Title: SANT and BTB domain regulator of class switch recombination (Sanbr) in Mus musculus

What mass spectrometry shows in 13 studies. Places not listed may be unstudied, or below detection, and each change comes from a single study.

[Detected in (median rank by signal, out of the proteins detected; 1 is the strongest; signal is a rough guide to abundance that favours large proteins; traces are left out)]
- cortical neurons — no. 3100 of 6700 (2 studies, 2900 to 3300)
- thalamus — no. 4400 of 8800 (1 study)
- cerebral cortex — no. 5000 of 8600 (1 study)
- striatum — no. 5200 of 8800 (1 study)
- brain — no. 5000 of 7800 (5 studies, 1400 to 5400)
- embryonic fibroblasts — no. 5900 of 9000 (1 study)

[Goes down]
- isolated glomeruli of mice | podocyte-specific Thsd7a knockout vs wild type | 91-fold (n=6)

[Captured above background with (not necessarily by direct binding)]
- biotinylated proteins captured from hippocampal CA1 pyramidal neurons of mice | Homer1 intrabody-TurboID vs control TurboID | 4.5-fold (n=4)